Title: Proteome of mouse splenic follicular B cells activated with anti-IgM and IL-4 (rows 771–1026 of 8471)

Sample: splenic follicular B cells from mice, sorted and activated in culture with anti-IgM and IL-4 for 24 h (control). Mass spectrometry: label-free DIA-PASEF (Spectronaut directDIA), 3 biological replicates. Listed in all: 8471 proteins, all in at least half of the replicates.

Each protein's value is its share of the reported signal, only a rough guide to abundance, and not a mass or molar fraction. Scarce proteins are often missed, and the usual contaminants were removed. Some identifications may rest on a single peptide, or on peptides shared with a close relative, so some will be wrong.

{"gene": "Psmd8", "protein": "26S proteasome non-ATPase regulatory subunit 8", "amount (%)": 0.03}
{"gene": "Lonp1", "protein": "Lon protease homolog, mitochondrial", "amount (%)": 0.03}
{"gene": "Pgm2", "protein": "Phosphopentomutase", "amount (%)": 0.03}
{"gene": "Kars1", "protein": "Lysine--tRNA ligase", "amount (%)": 0.03}
{"gene": "Nat10", "protein": "RNA cytidine acetyltransferase", "amount (%)": 0.03}
{"gene": "Suclg2", "protein": "Succinate--CoA ligase [GDP-forming] subunit beta, mitochondrial", "amount (%)": 0.029}
{"gene": "Ptpa", "protein": "Serine/threonine-protein phosphatase 2A activator", "amount (%)": 0.029}
{"gene": "Nfkb2", "protein": "Nuclear factor NF-kappa-B p100 subunit", "amount (%)": 0.029}
{"gene": "Rps23", "protein": "Small ribosomal subunit protein uS12", "amount (%)": 0.029}
{"gene": "Tsn", "protein": "Translin", "amount (%)": 0.029}
{"gene": "Samsn1", "protein": "SAM domain-containing protein SAMSN-1", "amount (%)": 0.029}
{"gene": "Sacm1l", "protein": "Phosphatidylinositol-3-phosphatase SAC1", "amount (%)": 0.029}
{"gene": "Ehd3", "protein": "EH domain-containing protein 3", "amount (%)": 0.029}
{"gene": "Rangap1", "protein": "Ran GTPase-activating protein 1", "amount (%)": 0.029}
{"gene": "Cpsf2", "protein": "Cleavage and polyadenylation specificity factor subunit 2", "amount (%)": 0.029}
{"gene": "Ahsa1", "protein": "Activator of 90 kDa heat shock protein ATPase homolog 1", "amount (%)": 0.029}
{"gene": "Sae1", "protein": "SUMO-activating enzyme subunit 1", "amount (%)": 0.029}
{"gene": "Snx1", "protein": "Sorting nexin-1", "amount (%)": 0.029}
{"gene": "Btk", "protein": "Tyrosine-protein kinase BTK", "amount (%)": 0.029}
{"gene": "Ywhah", "protein": "14-3-3 protein eta", "amount (%)": 0.029}
{"gene": "Edc4", "protein": "Enhancer of mRNA-decapping protein 4", "amount (%)": 0.029}
{"gene": "Dnajb11", "protein": "DnaJ homolog subfamily B member 11", "amount (%)": 0.029}
{"gene": "Ecpas", "protein": "Proteasome adapter and scaffold protein ECM29", "amount (%)": 0.029}
{"gene": "Hspe1", "protein": "10 kDa heat shock protein, mitochondrial", "amount (%)": 0.029}
{"gene": "Dctn1", "protein": "Dynactin subunit 1", "amount (%)": 0.029}
{"gene": "U2af1l4", "protein": "Splicing factor U2AF 26 kDa subunit", "amount (%)": 0.029}
{"gene": "Cd79a", "protein": "B-cell antigen receptor complex-associated protein alpha chain", "amount (%)": 0.029}
{"gene": "Rpl31", "protein": "Large ribosomal subunit protein eL31", "amount (%)": 0.029}
{"gene": "Cpsf6", "protein": "Cleavage and polyadenylation specificity factor subunit 6", "amount (%)": 0.029}
{"gene": "Ddost", "protein": "Dolichyl-diphosphooligosaccharide--protein glycosyltransferase 48 kDa subunit", "amount (%)": 0.029}
{"gene": "Pes1", "protein": "Pescadillo homolog", "amount (%)": 0.029}
{"gene": "Usp24", "protein": "Ubiquitin carboxyl-terminal hydrolase 24", "amount (%)": 0.029}
{"gene": "Nans", "protein": "N-acetylneuraminate-9-phosphate synthase", "amount (%)": 0.029}
{"gene": "Exosc10", "protein": "Exosome complex component 10", "amount (%)": 0.029}
{"gene": "Ubqln1", "protein": "Ubiquilin-1", "amount (%)": 0.029}
{"gene": "Lypla2", "protein": "Acyl-protein thioesterase 2", "amount (%)": 0.029}
{"gene": "Cox6b1", "protein": "Cytochrome c oxidase subunit 6B1", "amount (%)": 0.028}
{"gene": "Sipa1", "protein": "Signal-induced proliferation-associated protein 1", "amount (%)": 0.028}
{"gene": "Snrpb", "protein": "Small nuclear ribonucleoprotein-associated protein B", "amount (%)": 0.028}
{"gene": "Apeh", "protein": "Acylamino-acid-releasing enzyme", "amount (%)": 0.028}
{"gene": "Rpa1", "protein": "Replication protein A 70 kDa DNA-binding subunit", "amount (%)": 0.028}
{"gene": "Caprin1", "protein": "Caprin-1", "amount (%)": 0.028}
{"gene": "Cd44", "protein": "CD44 antigen", "amount (%)": 0.028}
{"gene": "Dnajc9", "protein": "DnaJ homolog subfamily C member 9", "amount (%)": 0.028}
{"gene": "Nolc1", "protein": "Nucleolar and coiled-body phosphoprotein 1", "amount (%)": 0.028}
{"gene": "Sting1", "protein": "Stimulator of interferon genes protein", "amount (%)": 0.028}
{"gene": "Snrpg", "protein": "Small nuclear ribonucleoprotein G", "amount (%)": 0.028}
{"gene": "Evl", "protein": "Ena/VASP-like protein", "amount (%)": 0.028}
{"gene": "Rhog", "protein": "Rho-related GTP-binding protein RhoG", "amount (%)": 0.028}
{"gene": "Txnrd1", "protein": "Thioredoxin reductase 1, cytoplasmic", "amount (%)": 0.028}
{"gene": "Actl6a", "protein": "Actin-like protein 6A", "amount (%)": 0.028}
{"gene": "Celf2", "protein": "CUGBP Elav-like family member 2", "amount (%)": 0.028}
{"gene": "Glo1", "protein": "Lactoylglutathione lyase", "amount (%)": 0.028}
{"gene": "Eif4g2", "protein": "Eukaryotic translation initiation factor 4 gamma 2", "amount (%)": 0.028}
{"gene": "Eif6", "protein": "Eukaryotic translation initiation factor 6", "amount (%)": 0.028}
{"gene": "Rasal3", "protein": "RAS protein activator like-3", "amount (%)": 0.028}
{"gene": "Acaca", "protein": "Acetyl-CoA carboxylase 1", "amount (%)": 0.028}
{"gene": "Acot9", "protein": "Acyl-coenzyme A thioesterase 9, mitochondrial", "amount (%)": 0.028}
{"gene": "U2af1", "protein": "Splicing factor U2AF 35 kDa subunit", "amount (%)": 0.028}
{"gene": "Nup133", "protein": "Nuclear pore complex protein Nup133", "amount (%)": 0.028}
{"gene": "Prkar1a", "protein": "cAMP-dependent protein kinase type I-alpha regulatory subunit", "amount (%)": 0.028}
{"gene": "Ncbp1", "protein": "Nuclear cap-binding protein subunit 1", "amount (%)": 0.028}
{"gene": "Dock11", "protein": "Dedicator of cytokinesis protein 11", "amount (%)": 0.028}
{"gene": "Hnrnph2", "protein": "Heterogeneous nuclear ribonucleoprotein H2", "amount (%)": 0.028}
{"gene": "Camk2d", "protein": "Calcium/calmodulin-dependent protein kinase type II subunit delta", "amount (%)": 0.027}
{"gene": "Septin2", "protein": "Septin-2", "amount (%)": 0.027}
{"gene": "Yars1", "protein": "Tyrosine--tRNA ligase, cytoplasmic", "amount (%)": 0.027}
{"gene": "Eif2s1", "protein": "Eukaryotic translation initiation factor 2 subunit 1", "amount (%)": 0.027}
{"gene": "Myg1", "protein": "MYG1 exonuclease", "amount (%)": 0.027}
{"gene": "Trrap", "protein": "Transformation/transcription domain-associated protein", "amount (%)": 0.027}
{"gene": "Gatd3", "protein": "Glutamine amidotransferase-like class 1 domain-containing protein 3, mitochondrial", "amount (%)": 0.027}
{"gene": "Adh5", "protein": "Alcohol dehydrogenase class-3", "amount (%)": 0.027}
{"gene": "Psmb6", "protein": "Proteasome subunit beta type-6", "amount (%)": 0.027}
{"gene": "Ccar2", "protein": "Cell cycle and apoptosis regulator protein 2", "amount (%)": 0.027}
{"gene": "Uap1l1", "protein": "UDP-N-acetylhexosamine pyrophosphorylase-like protein 1", "amount (%)": 0.027}
{"gene": "Pi4ka", "protein": "Phosphatidylinositol 4-kinase alpha", "amount (%)": 0.027}
{"gene": "Ppid", "protein": "Peptidyl-prolyl cis-trans isomerase D", "amount (%)": 0.027}
{"gene": "U2surp", "protein": "U2 snRNP-associated SURP motif-containing protein", "amount (%)": 0.027}
{"gene": "Ndufa10", "protein": "NADH dehydrogenase [ubiquinone] 1 alpha subcomplex subunit 10, mitochondrial", "amount (%)": 0.027}
{"gene": "Ube2l3", "protein": "Ubiquitin-conjugating enzyme E2 L3", "amount (%)": 0.027}
{"gene": "Ifi30", "protein": "Gamma-interferon-inducible lysosomal thiol reductase", "amount (%)": 0.027}
{"gene": "Casp1", "protein": "Caspase-1", "amount (%)": 0.027}
{"gene": "Rrp12", "protein": "RRP12-like protein", "amount (%)": 0.027}
{"gene": "Ago1", "protein": "Protein argonaute-1", "amount (%)": 0.027}
{"gene": "Naa15", "protein": "N-alpha-acetyltransferase 15, NatA auxiliary subunit", "amount (%)": 0.027}
{"gene": "Xrcc5", "protein": "X-ray repair cross-complementing protein 5", "amount (%)": 0.027}
{"gene": "Mapk1", "protein": "Mitogen-activated protein kinase 1", "amount (%)": 0.027}
{"gene": "Lman2", "protein": "Vesicular integral-membrane protein VIP36", "amount (%)": 0.027}
{"gene": "Top2a", "protein": "DNA topoisomerase 2-alpha", "amount (%)": 0.027}
{"gene": "Supt6h", "protein": "Transcription elongation factor SPT6", "amount (%)": 0.027}
{"gene": "Dnaja1", "protein": "DnaJ homolog subfamily A member 1", "amount (%)": 0.027}
{"gene": "Prkcd", "protein": "Protein kinase C delta type", "amount (%)": 0.027}
{"gene": "Usp14", "protein": "Ubiquitin carboxyl-terminal hydrolase 14", "amount (%)": 0.027}
{"gene": "Eif3k", "protein": "Eukaryotic translation initiation factor 3 subunit K", "amount (%)": 0.027}
{"gene": "Sec31a", "protein": "Protein transport protein Sec31A", "amount (%)": 0.027}
{"gene": "Wdr26", "protein": "WD repeat-containing protein 26", "amount (%)": 0.027}
{"gene": "Abracl", "protein": "Costars family protein ABRACL", "amount (%)": 0.027}
{"gene": "Hadh", "protein": "Hydroxyacyl-coenzyme A dehydrogenase, mitochondrial", "amount (%)": 0.027}
{"gene": "Ctbp1", "protein": "C-terminal-binding protein 1", "amount (%)": 0.027}
{"gene": "Mogs", "protein": "Mannosyl-oligosaccharide glucosidase", "amount (%)": 0.027}
{"gene": "Anp32e", "protein": "Acidic leucine-rich nuclear phosphoprotein 32 family member E", "amount (%)": 0.027}
{"gene": "Snrpa", "protein": "U1 small nuclear ribonucleoprotein A", "amount (%)": 0.026}
{"gene": "Polr2b", "protein": "DNA-directed RNA polymerase II subunit RPB2", "amount (%)": 0.026}
{"gene": "Suclg1", "protein": "Succinate--CoA ligase [ADP/GDP-forming] subunit alpha, mitochondrial", "amount (%)": 0.026}
{"gene": "Mecp2", "protein": "Methyl-CpG-binding protein 2", "amount (%)": 0.026}
{"gene": "Rab11b", "protein": "Ras-related protein Rab-11B", "amount (%)": 0.026}
{"gene": "Otub1", "protein": "Ubiquitin thioesterase OTUB1", "amount (%)": 0.026}
{"gene": "Rpl26", "protein": "Large ribosomal subunit protein uL24", "amount (%)": 0.026}
{"gene": "Rps6ka3", "protein": "Ribosomal protein S6 kinase alpha-3", "amount (%)": 0.026}
{"gene": "Prpf6", "protein": "Pre-mRNA-processing factor 6", "amount (%)": 0.026}
{"gene": "Srp54", "protein": "Signal recognition particle subunit SRP54", "amount (%)": 0.026}
{"gene": "Actr1a", "protein": "Alpha-centractin", "amount (%)": 0.026}
{"gene": "Fcer2", "protein": "Low affinity immunoglobulin epsilon Fc receptor", "amount (%)": 0.026}
{"gene": "Add3", "protein": "Gamma-adducin", "amount (%)": 0.026}
{"gene": "Rnps1", "protein": "RNA-binding protein with serine-rich domain 1", "amount (%)": 0.026}
{"gene": "Xpo5", "protein": "Exportin-5", "amount (%)": 0.026}
{"gene": "Arhgap4", "protein": "B1Rho GTPase activating protein 4", "amount (%)": 0.026}
{"gene": "Cdc37", "protein": "Hsp90 co-chaperone Cdc37", "amount (%)": 0.026}
{"gene": "Thrap3", "protein": "Thyroid hormone receptor-associated protein 3", "amount (%)": 0.026}
{"gene": "Mapre1", "protein": "Microtubule-associated protein RP/EB family member 1", "amount (%)": 0.026}
{"gene": "Ppp2r2a", "protein": "Serine/threonine-protein phosphatase 2A 55 kDa regulatory subunit B alpha isoform", "amount (%)": 0.026}
{"gene": "Psmc4", "protein": "26S proteasome regulatory subunit 6B", "amount (%)": 0.026}
{"gene": "Stk4", "protein": "Serine/threonine-protein kinase 4", "amount (%)": 0.026}
{"gene": "Ap1g1", "protein": "AP-1 complex subunit gamma-1", "amount (%)": 0.026}
{"gene": "Pik3ap1", "protein": "Phosphoinositide 3-kinase adapter protein 1", "amount (%)": 0.026}
{"gene": "Rab2a", "protein": "Ras-related protein Rab-2A", "amount (%)": 0.026}
{"gene": "Pold1", "protein": "DNA polymerase delta catalytic subunit", "amount (%)": 0.026}
{"gene": "Ddx23", "protein": "D3Z0RNA helicase", "amount (%)": 0.026}
{"gene": "Hk1", "protein": "Hexokinase-1", "amount (%)": 0.026}
{"gene": "Csde1", "protein": "Cold shock domain-containing protein E1", "amount (%)": 0.026}
{"gene": "Sod2", "protein": "Superoxide dismutase [Mn], mitochondrial", "amount (%)": 0.026}
{"gene": "Nup98", "protein": "Nuclear pore complex protein Nup98-Nup96", "amount (%)": 0.026}
{"gene": "Casp8", "protein": "Caspase-8", "amount (%)": 0.026}
{"gene": "Atp5pb", "protein": "ATP synthase peripheral stalk subunit b, mitochondrial", "amount (%)": 0.026}
{"gene": "Hdgfl2", "protein": "Hepatoma-derived growth factor-related protein 2", "amount (%)": 0.026}
{"gene": "Flii", "protein": "Protein flightless-1 homolog", "amount (%)": 0.026}
{"gene": "Usp4", "protein": "Ubiquitin carboxyl-terminal hydrolase 4", "amount (%)": 0.025}
{"gene": "Rigi", "protein": "Antiviral innate immune response receptor RIG-I", "amount (%)": 0.025}
{"gene": "Snrpd1", "protein": "Small nuclear ribonucleoprotein Sm D1", "amount (%)": 0.025}
{"gene": "Son", "protein": "Protein SON", "amount (%)": 0.025}
{"gene": "Ncf4", "protein": "Neutrophil cytosol factor 4", "amount (%)": 0.025}
{"gene": "Septin6", "protein": "Septin-6", "amount (%)": 0.025}
{"gene": "Uchl3", "protein": "Ubiquitin carboxyl-terminal hydrolase isozyme L3", "amount (%)": 0.025}
{"gene": "Lasp1", "protein": "LIM and SH3 domain protein 1", "amount (%)": 0.025}
{"gene": "Ywhag", "protein": "14-3-3 protein gamma", "amount (%)": 0.025}
{"gene": "Srsf4", "protein": "Serine/arginine-rich splicing factor 4", "amount (%)": 0.025}
{"gene": "Srp72", "protein": "F8Signal recognition particle subunit SRP72", "amount (%)": 0.025}
{"gene": "Arl8a", "protein": "ADP-ribosylation factor-like protein 8A", "amount (%)": 0.025}
{"gene": "Myo18a", "protein": "Unconventional myosin-XVIIIa", "amount (%)": 0.025}
{"gene": "Dnajc7", "protein": "DnaJ homolog subfamily C member 7", "amount (%)": 0.025}
{"gene": "Srsf10", "protein": "Serine/arginine-rich splicing factor 10", "amount (%)": 0.025}
{"gene": "Map4k1", "protein": "Mitogen-activated protein kinase kinase kinase kinase 1", "amount (%)": 0.025}
{"gene": "Mtap", "protein": "S-methyl-5'-thioadenosine phosphorylase", "amount (%)": 0.025}
{"gene": "Arfgef1", "protein": "Brefeldin A-inhibited guanine nucleotide-exchange protein 1", "amount (%)": 0.025}
{"gene": "Kmo", "protein": "Kynurenine 3-monooxygenase", "amount (%)": 0.025}
{"gene": "Birc6", "protein": "Dual E2 ubiquitin-conjugating enzyme/E3 ubiquitin-protein ligase BIRC6", "amount (%)": 0.025}
{"gene": "Ybx1", "protein": "Y-box-binding protein 1", "amount (%)": 0.025}
{"gene": "Sugt1", "protein": "Protein SGT1 homolog", "amount (%)": 0.025}
{"gene": "Rpl19", "protein": "Large ribosomal subunit protein eL19", "amount (%)": 0.025}
{"gene": "Snx9", "protein": "Sorting nexin-9", "amount (%)": 0.025}
{"gene": "Isoc2a", "protein": "Isochorismatase domain-containing protein 2A", "amount (%)": 0.025}
{"gene": "Psat1", "protein": "Phosphoserine aminotransferase", "amount (%)": 0.025}
{"gene": "Hmox2", "protein": "Heme oxygenase 2", "amount (%)": 0.024}
{"gene": "Nsfl1c", "protein": "NSFL1 cofactor p47", "amount (%)": 0.024}
{"gene": "Vrk1", "protein": "Serine/threonine-protein kinase VRK1", "amount (%)": 0.024}
{"gene": "Kif5b", "protein": "Kinesin-1 heavy chain", "amount (%)": 0.024}
{"gene": "Rpl38", "protein": "Large ribosomal subunit protein eL38", "amount (%)": 0.024}
{"gene": "Lsm2", "protein": "U6 snRNA-associated Sm-like protein LSm2", "amount (%)": 0.024}
{"gene": "Arhgef7", "protein": "Rho guanine nucleotide exchange factor 7", "amount (%)": 0.024}
{"gene": "Ankfy1", "protein": "Rabankyrin-5", "amount (%)": 0.024}
{"gene": "Ranbp1", "protein": "Ran-specific GTPase-activating protein", "amount (%)": 0.024}
{"gene": "Rps15", "protein": "Small ribosomal subunit protein uS19", "amount (%)": 0.024}
{"gene": "Ehd1", "protein": "EH domain-containing protein 1", "amount (%)": 0.024}
{"gene": "Nop10", "protein": "H/ACA ribonucleoprotein complex subunit 3", "amount (%)": 0.024}
{"gene": "Sephs1", "protein": "Selenide, water dikinase 1", "amount (%)": 0.024}
{"gene": "Acaa2", "protein": "3-ketoacyl-CoA thiolase, mitochondrial", "amount (%)": 0.024}
{"gene": "Map2k1", "protein": "Dual specificity mitogen-activated protein kinase kinase 1", "amount (%)": 0.024}
{"gene": "Babam2", "protein": "BRISC and BRCA1-A complex member 2", "amount (%)": 0.024}
{"gene": "Hmgcs1", "protein": "Hydroxymethylglutaryl-CoA synthase, cytoplasmic", "amount (%)": 0.024}
{"gene": "Ankrd44", "protein": "Serine/threonine-protein phosphatase 6 regulatory ankyrin repeat subunit B", "amount (%)": 0.024}
{"gene": "Prpf4", "protein": "U4/U6 small nuclear ribonucleoprotein Prp4", "amount (%)": 0.024}
{"gene": "Psmd4", "protein": "26S proteasome non-ATPase regulatory subunit 4", "amount (%)": 0.024}
{"gene": "Psip1", "protein": "PC4 and SFRS1-interacting protein", "amount (%)": 0.024}
{"gene": "Csnk2a1", "protein": "Casein kinase II subunit alpha", "amount (%)": 0.024}
{"gene": "Dip2b", "protein": "Disco-interacting protein 2 homolog B", "amount (%)": 0.024}
{"gene": "Tfrc", "protein": "Transferrin receptor protein 1", "amount (%)": 0.024}
{"gene": "Kynu", "protein": "Kynureninase", "amount (%)": 0.024}
{"gene": "Vps26a", "protein": "Vacuolar protein sorting-associated protein 26A", "amount (%)": 0.024}
{"gene": "Vps25", "protein": "Vacuolar protein-sorting-associated protein 25", "amount (%)": 0.024}
{"gene": "Hdlbp", "protein": "Vigilin", "amount (%)": 0.024}
{"gene": "Znf207", "protein": "BUB3-interacting and GLEBS motif-containing protein ZNF207", "amount (%)": 0.024}
{"gene": "Prrc2c", "protein": "Protein PRRC2C", "amount (%)": 0.024}
{"gene": "Umps", "protein": "Uridine 5'-monophosphate synthase", "amount (%)": 0.024}
{"gene": "H3c1", "protein": "Histone H3.1", "amount (%)": 0.024}
{"gene": "Grap", "protein": "GRB2-related adapter protein", "amount (%)": 0.024}
{"gene": "Bin2", "protein": "Bridging integrator 2", "amount (%)": 0.024}
{"gene": "Mcts1", "protein": "Malignant T-cell-amplified sequence 1", "amount (%)": 0.024}
{"gene": "Cpsf3", "protein": "Cleavage and polyadenylation specificity factor subunit 3", "amount (%)": 0.023}
{"gene": "Mcm6", "protein": "DNA replication licensing factor MCM6", "amount (%)": 0.023}
{"gene": "Dlst", "protein": "Dihydrolipoyllysine-residue succinyltransferase component of 2-oxoglutarate dehydrogenase complex, mitochondrial", "amount (%)": 0.023}
{"gene": "Nup160", "protein": "Nuclear pore complex protein Nup160", "amount (%)": 0.023}
{"gene": "Fkbp3", "protein": "Peptidyl-prolyl cis-trans isomerase FKBP3", "amount (%)": 0.023}
{"gene": "Sfxn3", "protein": "Sideroflexin-3", "amount (%)": 0.023}
{"gene": "Sf3a3", "protein": "Splicing factor 3A subunit 3", "amount (%)": 0.023}
{"gene": "Mcm2", "protein": "DNA replication licensing factor MCM2", "amount (%)": 0.023}
{"gene": "Ctsh", "protein": "Pro-cathepsin H", "amount (%)": 0.023}
{"gene": "Rap1gds1", "protein": "Rap1 GTPase-GDP dissociation stimulator 1", "amount (%)": 0.023}
{"gene": "Mif", "protein": "Macrophage migration inhibitory factor", "amount (%)": 0.023}
{"gene": "Akr1a1", "protein": "Aldo-keto reductase family 1 member A1", "amount (%)": 0.023}
{"gene": "Sart1", "protein": "U4/U6.U5 tri-snRNP-associated protein 1", "amount (%)": 0.023}
{"gene": "Ipo4", "protein": "Importin-4", "amount (%)": 0.023}
{"gene": "Ap2m1", "protein": "AP-2 complex subunit mu", "amount (%)": 0.023}
{"gene": "Farsa", "protein": "Phenylalanine--tRNA ligase alpha subunit", "amount (%)": 0.023}
{"gene": "Itgal", "protein": "Integrin alpha-L", "amount (%)": 0.023}
{"gene": "Pspc1", "protein": "Paraspeckle component 1", "amount (%)": 0.023}
{"gene": "Abcf2", "protein": "ATP-binding cassette sub-family F member 2", "amount (%)": 0.023}
{"gene": "Thumpd1", "protein": "THUMP domain-containing protein 1", "amount (%)": 0.023}
{"gene": "Elac2", "protein": "Zinc phosphodiesterase ELAC protein 2", "amount (%)": 0.023}
{"gene": "Msh6", "protein": "DNA mismatch repair protein Msh6", "amount (%)": 0.023}
{"gene": "Poldip3", "protein": "Polymerase delta-interacting protein 3", "amount (%)": 0.023}
{"gene": "Bax", "protein": "Apoptosis regulator BAX", "amount (%)": 0.023}
{"gene": "Cat", "protein": "Catalase", "amount (%)": 0.023}
{"gene": "Dbt", "protein": "Lipoamide acyltransferase component of branched-chain alpha-keto acid dehydrogenase complex, mitochondrial", "amount (%)": 0.023}
{"gene": "Serbp1", "protein": "SERPINE1 mRNA-binding protein 1", "amount (%)": 0.023}
{"gene": "Zc3hav1", "protein": "Zinc finger CCCH-type antiviral protein 1", "amount (%)": 0.023}
{"gene": "Dnmt1", "protein": "DNA (cytosine-5)-methyltransferase 1", "amount (%)": 0.023}
{"gene": "Cdk11b", "protein": "Cyclin-dependent kinase 11B", "amount (%)": 0.023}
{"gene": "Ranbp3", "protein": "Ran-binding protein 3", "amount (%)": 0.023}
{"gene": "Sec61a1", "protein": "Protein transport protein Sec61 subunit alpha isoform 1", "amount (%)": 0.023}
{"gene": "Tes", "protein": "Testin", "amount (%)": 0.023}
{"gene": "Wdr5", "protein": "WD repeat-containing protein 5", "amount (%)": 0.023}
{"gene": "Mrto4", "protein": "mRNA turnover protein 4 homolog", "amount (%)": 0.023}
{"gene": "Ndufv1", "protein": "NADH dehydrogenase [ubiquinone] flavoprotein 1, mitochondrial", "amount (%)": 0.023}
{"gene": "Tcerg1", "protein": "Transcription elongation regulator 1", "amount (%)": 0.022}
{"gene": "H2-DMa", "protein": "Class II histocompatibility antigen, M alpha chain", "amount (%)": 0.022}
{"gene": "Ppp3cb", "protein": "Serine/threonine-protein phosphatase 2B catalytic subunit beta isoform", "amount (%)": 0.022}
{"gene": "Strap", "protein": "Serine-threonine kinase receptor-associated protein", "amount (%)": 0.022}
{"gene": "Dnm1l", "protein": "Dynamin-1-like protein", "amount (%)": 0.022}
{"gene": "Rps27l", "protein": "Small ribosomal subunit protein eS27-like", "amount (%)": 0.022}
{"gene": "Sec23ip", "protein": "SEC23-interacting protein", "amount (%)": 0.022}
{"gene": "Cnp", "protein": "2',3'-cyclic-nucleotide 3'-phosphodiesterase", "amount (%)": 0.022}
{"gene": "Thumpd3", "protein": "tRNA (guanine(6)-N(2))-methyltransferase THUMP3", "amount (%)": 0.022}
{"gene": "Pitrm1", "protein": "Presequence protease, mitochondrial", "amount (%)": 0.022}
{"gene": "Cnn3", "protein": "Calponin-3", "amount (%)": 0.022}
{"gene": "Aip", "protein": "AH receptor-interacting protein", "amount (%)": 0.022}
{"gene": "Tpd52", "protein": "Tumor protein D52", "amount (%)": 0.022}
{"gene": "Ppp1r7", "protein": "Protein phosphatase 1 regulatory subunit 7", "amount (%)": 0.022}
{"gene": "Metap2", "protein": "Methionine aminopeptidase 2", "amount (%)": 0.022}
{"gene": "Satb1", "protein": "DNA-binding protein SATB1", "amount (%)": 0.022}
{"gene": "Psmb4", "protein": "Proteasome subunit beta type-4", "amount (%)": 0.022}
{"gene": "Pnkp", "protein": "Bifunctional polynucleotide phosphatase/kinase", "amount (%)": 0.022}
{"gene": "Acadvl", "protein": "Very long-chain specific acyl-CoA dehydrogenase, mitochondrial", "amount (%)": 0.022}
{"gene": "Nup153", "protein": "Nuclear pore complex protein Nup153", "amount (%)": 0.022}
{"gene": "Aacs", "protein": "Acetoacetyl-CoA synthetase", "amount (%)": 0.022}
{"gene": "Tmod3", "protein": "Tropomodulin-3", "amount (%)": 0.022}
{"gene": "Hectd1", "protein": "E3 ubiquitin-protein ligase HECTD1", "amount (%)": 0.022}